# mak, Maltokinase in Mycobacterium tuberculosis

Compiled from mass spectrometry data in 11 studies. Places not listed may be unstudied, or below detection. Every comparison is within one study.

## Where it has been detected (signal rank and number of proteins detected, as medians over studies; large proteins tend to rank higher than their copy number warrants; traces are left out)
- cultured cells — #410 of 2000 (11 studies, middle half 380 to 510)

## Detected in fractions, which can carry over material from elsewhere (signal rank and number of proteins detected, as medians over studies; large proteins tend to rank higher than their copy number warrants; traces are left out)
- cultured cells, culture medium — #230 of 780 (1 study)

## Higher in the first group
- zinc-limited vs zinc-replete medium — Mycobacterium tuberculosis H37Rv cultures in Sauton's medium — 2.3-fold (n=3)